== Os04g0550500 (OSJNBb0034G17.8 protein), Oryza sativa ==

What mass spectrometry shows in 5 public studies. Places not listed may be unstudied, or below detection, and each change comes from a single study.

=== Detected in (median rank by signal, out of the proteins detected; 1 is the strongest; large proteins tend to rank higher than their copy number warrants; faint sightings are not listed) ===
  leaf [no. 1500 of 7800 (3 studies, 1000 to 4600)]
  seed [no. 1700 of 6000 (1 study)]
  shoot [no. 1800 of 4300 (1 study)]
  shoot (Oryza sativa with Rhizoctonia solani) [no. 1800 of 4300 (1 study)]
  seedling [no. 1800 of 4200 (1 study)]